== Toxoplasma gondii TGGT1_234450 (Ribosomal protein RPS15A) ==

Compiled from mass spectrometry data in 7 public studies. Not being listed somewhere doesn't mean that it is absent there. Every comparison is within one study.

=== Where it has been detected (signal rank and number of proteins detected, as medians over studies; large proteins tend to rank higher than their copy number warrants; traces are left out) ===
cultured cells | no. 290 of 2600 (1 study)
tachyzoites | no. 440 of 4400 (3 studies, 140 to 690)

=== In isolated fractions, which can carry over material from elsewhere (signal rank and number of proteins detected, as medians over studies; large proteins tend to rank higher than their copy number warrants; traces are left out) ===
tachyzoites, cytoskeleton | no. 52 of 980 (1 study)
tachyzoites, exosomes | no. 34 of 320 (1 study)
tachyzoites, ectosomes | no. 68 of 230 (1 study)

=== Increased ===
Toxoplasma gondii infection vs uninfected, in cultured human cells: quantified only in infected (n=6)